CBT1, Cytochrome b termination protein 1 in Saccharomyces cerevisiae [P36038]

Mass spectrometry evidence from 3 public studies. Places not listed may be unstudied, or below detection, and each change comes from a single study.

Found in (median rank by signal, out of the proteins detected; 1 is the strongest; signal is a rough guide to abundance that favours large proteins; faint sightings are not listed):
- cultured cells: #2600 of 4200 (2 studies, 2200 to 2900)

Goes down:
- Saccharomyces cerevisiae chemostat cultures at dilution rate 0.2 per hour; nitrogen limitation (C/N 50) vs carbon limitation: 2.2× (n=2)
- Saccharomyces cerevisiae chemostat cultures at dilution rate 0.2 per hour; nitrogen limitation (C/N 115) vs carbon limitation: 2× (n=2)

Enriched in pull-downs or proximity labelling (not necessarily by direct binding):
- anti-FLAG pull-downs from lysed mitochondria of Saccharomyces cerevisiae; Phb2-FLAG pull-down vs untagged wild-type control, LDS elution: quantified only in Phb2-FLAG (n=3)